== PC 18:2_16:0 ==

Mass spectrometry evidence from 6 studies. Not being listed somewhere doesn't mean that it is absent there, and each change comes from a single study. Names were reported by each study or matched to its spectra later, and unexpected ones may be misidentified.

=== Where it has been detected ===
  U2OS cells (Homo sapiens) | 1 study
  brain (Mus musculus) | 1 study
  hippocampus (Mus musculus) | 1 study
  isocortex (Mus musculus) | 1 study
  lung (Mus musculus) | 1 study
  lung (Mus musculus with Mycobacterium tuberculosis) | 1 study
  mPDAC1 cells (Mus musculus) | 1 study
  pancreatic cancer cells (Mus musculus) | 1 study
  blood serum (Mus musculus) | 1 study
  feces (Mus musculus) | 1 study
  CD8+ T cells (Mus musculus) | 1 study

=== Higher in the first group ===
  high-cellulose purified diet vs low-fiber purified diet, both with anti-PD-1 — feces of female C57BL/6J mice bearing subcutaneous tumors — 2.8-fold (n=6)
  tung oil-BSA vs fatty acid-free BSA, cells in TIFM — mouse mPDAC1 pancreatic cancer cells cultured in TIFM (tumor interstitial fluid medium) — 1.5-fold (n=3)

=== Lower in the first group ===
  G6pd knockout vs G6pd control — activated splenic naive CD8+ T cells from male C57BL/6J mice, cultured with anti-CD3, anti-CD28 and IL-2 for 24 h — 2.5-fold (n=3)
  grain-based chow vs low-fiber purified diet, both with anti-PD-1 — feces of female C57BL/6J mice bearing subcutaneous tumors — 6.5-fold (n=6)
  alpha-eleostearic acid (50 uM, 24 h) vs vehicle, in RPMI — mouse pancreatic ductal adenocarcinoma mPDAC1 cells cultured in RPMI — 2.9-fold (n=3)